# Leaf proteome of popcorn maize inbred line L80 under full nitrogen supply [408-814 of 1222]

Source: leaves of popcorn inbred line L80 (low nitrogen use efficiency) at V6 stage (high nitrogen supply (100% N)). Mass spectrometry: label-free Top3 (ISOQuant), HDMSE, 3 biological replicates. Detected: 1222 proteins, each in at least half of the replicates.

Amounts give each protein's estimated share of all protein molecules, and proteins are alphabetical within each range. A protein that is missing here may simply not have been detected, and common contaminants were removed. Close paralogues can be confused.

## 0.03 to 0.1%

| Id | Description |
| --- | --- |
| A0A804LI35 | Cysteine-rich repeat secretory protein 55 |
| A0A804LV96 | 30S ribosomal protein S4, chloroplastic |
| A0A804M0B1 | Ribosomal_L16 domain-containing protein |
| A0A804M6T6 | FAA_hydrolase domain-containing protein |
| A0A804MIF0 | CBS domain-containing protein |
| A0A804MR62 | ATP-synt_DE_N domain-containing protein |
| A0A804MS63 | Chlorophyll a-b binding protein, chloroplastic |
| A0A804MWC7 | Actin |
| A0A804N6L9 | Alpha-galactosidase |
| A0A804N9W0 | NAD(P)H-quinone oxidoreductase subunit N, chloroplastic |
| A0A804NHQ4 | Chlorophyll a-b binding protein, chloroplastic |
| A0A804NMS4 | KH type-2 domain-containing protein |
| A0A804NTN9 | ATP-dependent Clp protease proteolytic subunit |
| A0A804P2H5 | 50S ribosomal protein L21 |
| A0A804PCL4 | Peroxidase |
| A0A804QJX5 | 3-hydroxybutyryl-CoA epimerase |
| A0A804QZ77 | 3-oxoacyl-[acyl-carrier-protein] synthase |
| A0A804R918 | Pept_C1 domain-containing protein |
| atpI | ATP synthase subunit a, chloroplastic |
| CEBIP_0 | Chitin elicitor-binding protein |
| cox2 | Cytochrome c oxidase subunit 2 |
| FRK2 | Fructokinase-2 |
| GPN1 | NADP-dependent glyceraldehyde-3-phosphate dehydrogenase |
| HSP70 | Heat shock 70 kDa protein |
| LOC100191248 | 20 kDa chaperonin chloroplastic |
| LOC100191283 | Tyrosine aminotransferase |
| LOC100191848 | Ras-related protein RABD2c |
| LOC100192036 | NmrA domain-containing protein |
| LOC100192461 | Serine hydroxymethyltransferase |
| LOC100192501 | 3-ketoacyl-CoA thiolase 2, peroxisomal |
| LOC100192654 | Methanethiol oxidase |
| LOC100192684 | UBC core domain-containing protein |
| LOC100192829 | Enoyl-[acyl-carrier-protein] reductase |
| LOC100193468 | Haloacid dehalogenase-like hydrolase domain-containing protein |
| LOC100193695 | Ketol-acid reductoisomerase |
| LOC100193743 | Malate dehydrogenase |
| LOC100193878 | 60S ribosomal protein L11-1 |
| LOC100194029 | NAD(P)-binding Rossmann-fold superfamily protein |
| LOC100194135 | Agglutinin domain-containing protein |
| LOC100194289 | 60S ribosomal protein L32 |
| LOC100194360 | S-adenosylmethionine synthase |
| LOC100216904 | Chaperonin |
| LOC100216946 | Guanine nucleotide-binding protein beta subunit-like protein |
| LOC100217177 | Ribosome-recycling factor, chloroplastic |
| LOC100217298 | Aldose 1-epimerase |
| LOC100272368 | HATPase_c domain-containing protein |
| LOC100272563 | methenyltetrahydrofolate cyclohydrolase |
| LOC100272622 | Ras-related protein Rab7 |
| LOC100272913 | Fructose-bisphosphate aldolase |
| LOC100272914 | Red chlorophyll catabolite reductase chloroplastic |
| LOC100272953 | Iso_dh domain-containing protein |
| LOC100273031 | Aldo_ket_red domain-containing protein |
| LOC100273175 | Protein TIC 21, chloroplastic |
| LOC100273233 | Regulator of chromosome condensation2 |
| LOC100273254 | Extensin-like protein |
| LOC100273459 | Electron carrier/ electron transporter/ iron ion binding protein |
| LOC100273479 | Peroxidase |
| LOC100273624 | Tropinone reductase-like protein |
| LOC100273908 | PGR5-like protein 1A, chloroplastic |
| LOC100274153 | Signal recognition particle 54 kDa protein chloroplastic |
| LOC100274377 | NAD(P)-bd_dom domain-containing protein |
| LOC100274533 | 50S ribosomal protein L10 chloroplastic |
| LOC100276026 | Putative plastid-lipid-associated protein 13 chloroplastic |
| LOC100276033 | ACT domain-containing protein ACR |
| LOC100276924 | Metallo-hydrolase/oxidoreductase superfamily protein |
| LOC100278234 | Glyceraldehyde-3-phosphate dehydrogenase A |
| LOC100278239 | Nuclear protein |
| LOC100279565 | Pyruvate phosphate dikinase regulatory protein 2 |
| LOC100280177 | 30S ribosomal protein S8, chloroplastic |
| LOC100280657 | Ribos_L4_asso_C domain-containing protein |
| LOC100281031 | Nascent polypeptide-associated complex alpha subunit-like protein |
| LOC100281036 | sulfate adenylyltransferase |
| LOC100281070 | Glycosyltransferase |
| LOC100281241 | V-type proton ATPase subunit C |
| LOC100281254 | Glyceraldehyde-3-phosphate dehydrogenase-like family protein |
| LOC100281340 | PsbP domain-containing protein 3 chloroplastic |
| LOC100281795 | Chlorophyll a-b binding protein, chloroplastic |
| LOC100282037 | PsbP domain-containing protein |
| LOC100282105 | Proteasome subunit beta |
| LOC100282267 | Actin |
| LOC100282430 | Ribosomal protein L19 |
| LOC100282598 | Vacuolar proton pump subunit B |
| LOC100282614 | UDP-arabinopyranose mutase |
| LOC100282706 | Proteasome subunit alpha type |
| LOC100282717 | 40S ribosomal protein S3a |
| LOC100282938 | Fibrillin1 |
| LOC100282980 | RRM domain-containing protein |
| LOC100283007 | geranylgeranyl diphosphate reductase |
| LOC100283066 | Sorbitol dehydrogenase |
| LOC100283096 | Reticulon-like protein |
| LOC100283155 | CHL-Zea mays Chloroplastic lipocalin |
| LOC100283243 | O-methyltransferase family protein |
| LOC100283246 | Peptidase beta subunit |
| LOC100283301 | 6,7-dimethyl-8-ribityllumazine synthase |
| LOC100283444 | aspartate--tRNA ligase |
| LOC100283445 | LL-diaminopimelate aminotransferase chloroplastic |
| LOC100283456 | M20_dimer domain-containing protein |
| LOC100283576 | Protein TIC 40 chloroplastic |
| LOC100283650 | Nucleoside diphosphate kinase |
| LOC100283791 | Fiber protein Fb19 |
| LOC100283889 | Pyruvate dehydrogenase E1 component subunit alpha |
| LOC100283907 | Ribosomal protein |
| LOC100283966 | Kynurenine formamidase |
| LOC100283974 | S5 DRBM domain-containing protein |
| LOC100284082 | 60S ribosomal protein L12 |
| LOC100284247 | Putative mitochondrial-processing peptidase subunit alpha-2 chloroplastic/mitochondrial |
| LOC100284269 | dihydrolipoyllysine-residue succinyltransferase |
| LOC100284286 | Succinate--CoA ligase |
| LOC100284305 | ADP/ATP translocase |
| LOC100284307 | transaldolase |
| LOC100284489 | uracil phosphoribosyltransferase |
| LOC100284607 | Dihydrodipicolinate reductase-like protein CRR1, chloroplastic |
| LOC100284619 | hydroxymethylbilane synthase |
| LOC100284697 | Eukaryotic initiation factor 4A-11 |
| LOC100285108 | HATPase_c domain-containing protein |
| LOC100285293 | 1-aminocyclopropane-1-carboxylate oxidase |
| LOC100286309 | Tr-type G domain-containing protein |
| LOC100381446 | Acetamidase/Formamidase family protein |
| LOC100381658 | phosphoglycerate mutase (2,3-diphosphoglycerate-independent) |
| LOC100382451 | 30S ribosomal protein S6 alpha chloroplastic |
| LOC100382679 | Outer envelope pore protein 24A chloroplastic |
| LOC100382880 | Cell division cycle protein 48 |
| LOC100383847 | oxoglutarate dehydrogenase (succinyl-transferring) |
| LOC100384405 | Inositol-1-monophosphatase |
| LOC100384793 | alanine transaminase |
| LOC100500945 | coproporphyrinogen oxidase |
| LOC100501454 | Nine-cis-epoxycarotenoid dioxygenase6 |
| LOC100501574 | Rhodanese/Cell cycle control phosphatase superfamily protein |
| LOC100501719 | Dihydrolipoyl dehydrogenase |
| LOC100501788 | Rubredoxin-like domain-containing protein |
| LOC100502442 | Calmodulin-7 |
| LOC103625729 | DPP6 N-terminal domain-like protein |
| LOC103626912 | lactoylglutathione lyase |
| LOC103627865 | CobW C-terminal domain-containing protein |
| LOC103635138 | H(+)-exporting diphosphatase |
| LOC103636016 | carbamoyl-phosphate synthase (glutamine-hydrolyzing) |
| LOC103639537 | NAD(P)-linked oxidoreductase superfamily protein |
| LOC103641883 | Elongation factor G, chloroplastic |
| LOC103643192 | Thioredoxin family protein |
| LOC103643291 | 14-3-3-like protein |
| LOC103643996 | Aluminum induced protein with YGL and LRDR motifs |
| LOC103645748 | RCK N-terminal domain-containing protein |
| LOC103646899 | Aconitate hydratase |
| LOC103647533 | Heat shock protein 90-2 |
| LOC103650140 | Dihydrolipoyl dehydrogenase |
| LOC103650892 | 60S ribosomal protein L5-1 homolog a |
| LOC103653823 | Proteasome subunit alpha type |
| LOC103654554 | 4-coumarate--CoA ligase |
| LOC110566978 | Germin-like protein |
| LOC118476174 | Serine hydroxymethyltransferase |
| LOC541699 | 6-phosphogluconate dehydrogenase, decarboxylating |
| LOC541700 | 6-phosphogluconate dehydrogenase, decarboxylating |
| LOC541705 | Pyruvate dehydrogenase E1 component subunit beta |
| LOC541714 | 5-methyltetrahydropteroyltriglutamate--homocysteine S-methyltransferase |
| LOC541795 | Voltage-dependent anion channel protein1b |
| LOC541828 | glutathione transferase |
| LOC541944 | formate--tetrahydrofolate ligase |
| LOC542012 | Translocase of chloroplast |
| LOC542177 | Pyruvate kinase |
| LOC542217 | Alpha-mannosidase |
| LOC542230 | Catalase |
| LOC542285 | 14-3-3-like protein |
| LOC542342 | 1,4-alpha-glucan branching enzyme |
| LOC542459 | S-(hydroxymethyl)glutathione dehydrogenase |
| LOC542483 | Pyruvate dehydrogenase E1 component subunit beta |
| LOC542632 | glutathione transferase |
| LOC732715 | Carotenoid 9,10(9',10')-cleavage dioxygenase 1 |
| LOC732808 | Luminal-binding protein 5 |
| LOC732840 | 30S ribosomal protein S9, chloroplastic |
| P80608 | Cysteine synthase |
| PER66 | Peroxidase 66 |
| PMA1_0 | Plasma membrane ATPase |
| PP2C28 | Protein phosphatase |
| Ppc1C | phosphoenolpyruvate carboxylase |
| rpl16 | Large ribosomal subunit protein uL16c |
| rps6-1 | 40S ribosomal protein S6 |
| rps8 | Small ribosomal subunit protein uS8c |
| SPP1 | Sucrose-phosphatase 1 |
| THI1-1 | Thiamine thiazole synthase 1, chloroplastic |
| TRM1 | Thioredoxin M-type, chloroplastic |
| YPTM2 | GTP-binding protein YPTM2 |
| ZEAMMB73_Zm00001d004342 | Natterin-4 |
| ZEAMMB73_Zm00001d053342 | DUF3119 family protein |

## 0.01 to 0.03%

| Gene | Protein |
| --- | --- |
| A0A804LR56 | Serine hydroxymethyltransferase |
| A0A804M883 | Pyruvate kinase |
| A0A804NUX3 | Phosphoribulokinase |
| A0A804PFK1 | Proteasome subunit beta |
| A0A804PJS0 | HMA domain-containing protein |
| A0A804PM63 | Plasma membrane intrinsic protein 1 |
| A0A804Q3T0 | PDZ domain-containing protein |
| A0A804Q433 | Mitochondrial-processing peptidase subunit alpha |
| A0A804Q6Z7 | Calreticulin |
| A0A804QAX6 | Cysteine proteinase 2 |
| A0A804QN37 | ATP synthase subunit beta |
| A0A804R572 | peptidylprolyl isomerase |
| A0A804UF37 | Ribonuclease T(2) |
| Bx8 | DIMBOA UDP-glucosyltransferase BX8 |
| C4J473 | oligopeptidase A |
| cl2-1 | Legumin-like protein |
| DHAR3 | Dehydroascorbate reductase |
| FHA14 | FHA transcription factor |
| FRK1 | Fructokinase-1 |
| GAPC3 | Glyceraldehyde-3-phosphate dehydrogenase 3, cytosolic |
| GATA | Glutamyl-tRNA(Gln) amidotransferase subunit A, chloroplastic/mitochondrial |
| GLN2 | Glutamine synthetase, chloroplastic |
| HIR3 | Hypersensitive induced reaction3 |
| LOC100037827 | Chloroplast post-illumination chlorophyll fluorescence increase protein |
| LOC100125638 | Starch synthase, chloroplastic/amyloplastic |
| LOC100174972 | Dhurrinase-like B-glucosidase |
| LOC100191334 | aspartate-semialdehyde dehydrogenase |
| LOC100191638 | Late embryogenesis abundant protein group 2 |
| LOC100191657 | Isocitrate dehydrogenase |
| LOC100191739 | Enzyme of the cupin superfamily |
| LOC100191841 | Isocitrate dehydrogenase |
| LOC100191877 | N-acetyl-gamma-glutamyl-phosphate reductase |
| LOC100191912 | 60S ribosomal protein L13a-1 |
| LOC100191947 | Proteasome subunit alpha type |
| LOC100192064 | phosphoribosylformylglycinamidine synthase |
| LOC100192850 | uroporphyrinogen decarboxylase |
| LOC100193140 | Proteasome subunit alpha type |
| LOC100193465 | S-adenosyl-L-methionine-dependent methyltransferase superfamily protein |
| LOC100193491 | Malate dehydrogenase |
| LOC100193519 | Enoyl-[acyl-carrier-protein] reductase [NADH] chloroplastic |
| LOC100193730 | AB hydrolase-1 domain-containing protein |
| LOC100193965 | L-ascorbate peroxidase |
| LOC100194044 | 40S ribosomal protein S20 |
| LOC100194050 | Phosphoenolpyruvate carboxylase family protein |
| LOC100194054 | Thylakoid lumenal 17.4 kDa protein chloroplastic |
| LOC100194311 | Proteasome subunit beta |
| LOC100216750 | Histone H2A |
| LOC100216789 | Thioredoxin reductase |
| LOC100216834 | Proteasome subunit beta |
| LOC100216885 | Outer envelope pore protein 37 chloroplastic |
| LOC100217128 | Isocitrate dehydrogenase |
| LOC100217166 | MPN domain-containing protein |
| LOC100217238 | Glycosyltransferase |
| LOC100272300 | thioredoxin-dependent peroxiredoxin |
| LOC100272318 | RNA-binding protein |
| LOC100272554 | Protease Do-like 8, chloroplastic |
| LOC100272558 | DLH domain-containing protein |
| LOC100272866 | PABS domain-containing protein |
| LOC100272888 | STI1 domain-containing protein |
| LOC100272911 | Heat shock 70 kDa protein 5 |
| LOC100273017 | Guanosine nucleotide diphosphate dissociation inhibitor |
| LOC100273121 | Carboxypeptidase |
| LOC100273645 | 60S ribosomal protein L13 |
| LOC100273659 | Glutathione reductase |
| LOC100273676 | dihydroxy-acid dehydratase |
| LOC100274094 | Protein CHLORORESPIRATORY REDUCTION 6 chloroplastic |
| LOC100274106 | argininosuccinate synthase |
| LOC100274119 | Aspartate aminotransferase |
| LOC100274225 | NAD(P)-linked oxidoreductase superfamily protein |
| LOC100274311 | methylmalonate-semialdehyde dehydrogenase (CoA acylating) |
| LOC100274372 | Chlorophyll synthase chloroplastic |
| LOC100274559 | 26S protease regulatory subunit 6A homolog A |
| LOC100275250 | AB hydrolase-1 domain-containing protein |
| LOC100276013 | Protein CURVATURE THYLAKOID 1A chloroplastic |
| LOC100276029 | Succinate dehydrogenase10 |
| LOC100276195 | DUF7148 domain-containing protein |
| LOC100277287 | Isocitrate lyase |
| LOC100277419 | Protein DJ-1 homolog B |
| LOC100277507 | 3-hydroxyisobutyrate dehydrogenase-like 1, mitochondrial |
| LOC100277718 | Amidohydro-rel domain-containing protein |
| LOC100278417 | Thioredoxin X |
| LOC100278440 | Thioredoxin superfamily protein |
| LOC100279373 | Dihydrolipoamide acetyltransferase component of pyruvate dehydrogenase complex |
| LOC100279441 | DUF1995 domain-containing protein |
| LOC100279549 | UDP-glucose 6-dehydrogenase |
| LOC100279566 | Subtilisin-like protease SBT1.7 |
| LOC100279748 | phosphoenolpyruvate carboxykinase (ATP) |
| LOC100279871 | fumarate hydratase |
| LOC100279917 | 3-oxoacyl-[acyl-carrier-protein] synthase |
| LOC100279948 | Beta-galactosidase |
| LOC100279992 | HATPase_c domain-containing protein |
| LOC100279996 | Beta-D-xylosidase 4 |
| LOC100280147 | Protease Do-like 2 chloroplastic |
| LOC100280203 | Citrate synthase |
| LOC100280209 | phenylalanine--tRNA ligase |
| LOC100280325 | GDP-mannose 3,5-epimerase 2 isoform 1 |
| LOC100280771 | 60S ribosomal protein L23a |
| LOC100280979 | Major pollen allergen Car b 1 isoforms 1A and 1B |
| LOC100281040 | Aconitate hydratase |
| LOC100281068 | fructose-bisphosphatase |
| LOC100281199 | PsbP domain-containing protein |
| LOC100281307 | Alpha/beta-Hydrolases superfamily protein |
| LOC100281315 | Nascent polypeptide-associated complex alpha subunit-like protein |
| LOC100281348 | Plastid-specific 30S ribosomal protein 2 |
| LOC100281485 | asparagine--tRNA ligase |
| LOC100281689 | Putative carboxylesterase 15 |
| LOC100281700 | Aldehyde dehydrogenase |
| LOC100281928 | D-3-phosphoglycerate dehydrogenase |
| LOC100282076 | Lichenase-2 |
| LOC100282090 | GST N-terminal domain-containing protein |
| LOC100282241 | Alpha/beta-Hydrolases superfamily protein |
| LOC100282411 | Peroxidase |
| LOC100282567 | Eukaryotic translation initiation factor 6 |
| LOC100282728 | Aldo_ket_red domain-containing protein |
| LOC100282862 | 30S ribosomal protein S4, chloroplastic |
| LOC100283201 | NAD(P)H dehydrogenase (quinone) |
| LOC100283310 | 60S ribosomal protein L11 |
| LOC100283397 | threonine synthase |
| LOC100283475 | Peptidyl-prolyl cis-trans isomerase |
| LOC100283690 | thioredoxin-dependent peroxiredoxin |
| LOC100283751 | Thylakoid lumenal 16.5 kDa protein chloroplastic |
| LOC100283964 | [acyl-carrier-protein] S-malonyltransferase |
| LOC100284073 | IU_nuc_hydro domain-containing protein |
| LOC100284080 | transaldolase |
| LOC100284083 | Putative plastid-lipid-associated protein 2 chloroplastic |
| LOC100284233 | AAA domain-containing protein |
| LOC100284304 | 60S ribosomal protein L9 |
| LOC100284612 | 4-methyl-5-thiazole monophosphate biosynthesis protein |
| LOC100284683 | Usp domain-containing protein |
| LOC100284817 | Phosphoserine aminotransferase |
| LOC100284862 | Putative elongation factor 1-gamma 2 |
| LOC100284899 | Multiple organellar RNA editing factor 9 chloroplastic |
| LOC100284977 | Arsenical pump-driving ATPase |
| LOC100285177 | Sodium/calcium exchanger NCL2 |
| LOC100285257 | 60S ribosomal protein L27a-2 |
| LOC100285259 | Alpha-1,4 glucan phosphorylase |
| LOC100285301 | Rieske domain containing protein |
| LOC100285374 | Heat shock 70 kDa protein |
| LOC100285440 | ThiC-associated domain-containing protein |
| LOC100285485 | Chalcone-flavonone isomerase family protein |
| LOC100285497 | UDP-glucose 6-dehydrogenase |
| LOC100285843 | Probable 6-phosphogluconolactonase |
| LOC100285986 | Proteasome subunit alpha type |
| LOC100286245 | 3-isopropylmalate dehydratase small subunit 2 |
| LOC100304277 | Aconitate hydratase |
| LOC100304297 | PAP_fibrillin domain-containing protein |
| LOC100381766 | V-type proton ATPase subunit a |
| LOC100381804 | WPP domain-containing protein |
| LOC100382079 | Protein TIC 55 chloroplastic |
| LOC100382232 | Calreticulin |
| LOC100382295 | UTP--glucose-1-phosphate uridylyltransferase |
| LOC100382805 | Glucose-6-phosphate isomerase |
| LOC100382844 | Gamma carbonic anhydrase 2 mitochondrial |
| LOC100382860 | E1 ubiquitin-activating enzyme |
| LOC100383920 | inorganic diphosphatase |
| LOC100383955 | protein-serine/threonine phosphatase |
| LOC100384406 | Kinesin motor domain-containing protein |
| LOC100501867 | Guanosine nucleotide diphosphate dissociation inhibitor |
| LOC100502035 | Polyadenylate-binding protein |
| LOC100502231 | Plasma membrane ATPase |
| LOC100502310 | Cysteine synthase |
| LOC100502334 | Cyclase family protein |
| LOC101027156 | 40S ribosomal protein S23 |
| LOC101202705 | Putative ubiquitin-conjugating enzyme family |
| LOC103627107 | Aminopeptidase |
| LOC103627215 | Ribonuclease |
| LOC103627523 | tripeptidyl-peptidase II |
| LOC103627890 | Carboxyl-terminal-processing peptidase 2 chloroplastic |
| LOC103629234 | Histone H2A |
| LOC103630156 | Carboxypeptidase |
| LOC103630286 | Tr-type G domain-containing protein |
| LOC103631754 | Ion channel POLLUX-like 2 |
| LOC103631988 | polyribonucleotide nucleotidyltransferase |
| LOC103632974 | Proteasome subunit beta |
| LOC103634744 | Putative peptidyl-prolyl cis-trans isomerase family protein |
| LOC103636267 | NAD(P)H-quinone oxidoreductase subunit O, chloroplastic |
| LOC103638191 | glycine--tRNA ligase |
| LOC103639115 | AAA-ATPase ASD mitochondrial |
| LOC103639463 | Mitochondrial outer membrane protein porin 2 |
| LOC103641409 | Beta-glucosidase 17 |
| LOC103641704 | Zeaxanthin epoxidase, chloroplastic |
| LOC103643842 | Myelin-associated oligodendrocyte basic protein isoform 1 |
| LOC103644215 | Rubredoxin-like superfamily protein |
| LOC103645840 | D-3-phosphoglycerate dehydrogenase |
| LOC103645845 | UDP-glycosyltransferase 89B1 |
| LOC103646865 | Fe-S cluster assembly factor HCF101, chloroplastic |
| LOC107522038 | Putative carboxylesterase 15 |
| LOC118473606 | Peptidase_S9 domain-containing protein |
| LOC118476033 | Mitochondrial carnitine/acylcarnitine carrier-like protein |
| LOC541902 | Glucose-1-phosphate adenylyltransferase |
| LOC541990 | glutathione transferase |
| LOC542144 | Mitogen-activated protein kinase |
| LOC542221 | assimilatory sulfite reductase (ferredoxin) |
| LOC542314 | Cell wall invertase |
| LOC542319 | acetyl-CoA carboxylase |
| LOC542329 | Phytoene dehydrogenase |
| LOC542481 | Starch synthase, chloroplastic/amyloplastic |
| LOC542554 | Protoporphyrinogen oxidase |
| LOC542588 | Nucleosome assembly protein 1 |
| LOC542606 | Uroporphyrinogen decarboxylase |
| LOC542617 | 40S ribosomal protein S27 |
| LOC542737 | Glucose-1-phosphate adenylyltransferase |
| LOC606419 | Adenosine 5'-phosphosulfate reductase |
| LOC732740 | Serine/threonine-protein phosphatase 2A 65 kDa regulatory subunit A beta isoform |
| ndhD | NAD(P)H-quinone oxidoreductase chain 4, chloroplastic |
| NIR | Ferredoxin--nitrite reductase, chloroplastic |
| NNR1 | Nitrate reductase |
| P49727 | Cytochrome b-c1 complex subunit Rieske, mitochondrial |
| PBC1_0 | Proteasome subunit beta |
| PDI | Protein disulfide-isomerase |
| Q9SE94 | Methylenetetrahydrofolate reductase (NADH) 1 |
| rpl23-A | Large ribosomal subunit protein uL23cz/uL23cy |
| rpl35A | 60S ribosomal protein L33-B |
| RPP2B | Large ribosomal subunit protein P2B |
| SECY | Preprotein translocase subunit SECY, chloroplastic |
| SMK2 | glutaminase |
| TUBB8 | Tubulin beta-8 chain |
| vdac2 | Outer mitochondrial membrane protein porin |
| ZEAMMB73_Zm00001d022203 | FAD/NAD(P)-binding oxidoreductase family protein |
| ZEAMMB73_Zm00001d023990 | Putative alcohol dehydrogenase superfamily protein |
| ZEAMMB73_Zm00001d027896 | Proteasome subunit alpha type |
| ZEAMMB73_Zm00001d031657 | Purple acid phosphatase |
| ZEAMMB73_Zm00001d036046 | Magnesium protoporphyrin IX methyltransferase chloroplastic |
| ZEAMMB73_Zm00001d054043 | Binding protein homolog2 |